Canis lupus PARP6, Pyruvate kinase

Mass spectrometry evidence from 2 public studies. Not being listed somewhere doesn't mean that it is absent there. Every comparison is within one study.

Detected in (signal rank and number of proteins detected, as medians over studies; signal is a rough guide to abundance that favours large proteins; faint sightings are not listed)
• endothelial colony-forming cells	#55 of 7200 (1 study)
• cerebrospinal fluid	#240 of 1000 (1 study)

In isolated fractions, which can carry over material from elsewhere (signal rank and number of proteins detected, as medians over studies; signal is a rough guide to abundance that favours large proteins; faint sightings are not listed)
• cerebrospinal fluid, extracellular vesicles	#100 of 1300 (1 study)
• cerebrospinal fluid, SEC fraction 5	#200 of 1200 (1 study)
• cerebrospinal fluid, SEC fraction 4	#260 of 1100 (1 study)

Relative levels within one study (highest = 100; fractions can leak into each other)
• fractions of cerebrospinal fluid: extracellular vesicles 100, whole 29, SEC fraction 5 27, SEC fraction 4 20, down to depleted of abundant proteins 13

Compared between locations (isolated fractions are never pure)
• SEC fraction 3 (EV-enriched) vs intact CSF [pooled cerebrospinal fluid from dogs]: 3.7x higher (n=3)
• SEC fraction 3 vs SEC fraction 4 [pooled cerebrospinal fluid from dogs]: 4.1x higher (n=3)
• SEC fraction 3 vs SEC fraction 5 [pooled cerebrospinal fluid from dogs]: 2.7x higher (n=3)